**PSEN1 Presenilin, Sus scrofa**

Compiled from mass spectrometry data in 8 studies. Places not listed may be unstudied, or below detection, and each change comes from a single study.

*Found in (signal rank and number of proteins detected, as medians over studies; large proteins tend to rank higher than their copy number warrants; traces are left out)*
proximal colon  no. 880 of 3500 (1 study)
distal colon  no. 1200 of 3200 (1 study)
pancreatic ductal organoids  no. 2200 of 8300 (1 study)
anterior pituitary cells  no. 2900 of 6400 (1 study)
cecum  no. 2200 of 3500 (1 study)
endometrium  no. 2700 of 5100 (1 study)
lung  no. 3500 of 6100 (1 study)
pancreas  no. 3800 of 6900 (1 study)

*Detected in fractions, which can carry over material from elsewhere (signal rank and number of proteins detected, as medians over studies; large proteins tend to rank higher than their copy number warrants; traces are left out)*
seminal plasma, extracellular vesicles  no. 330 of 1700 (2 studies, 310 to 350)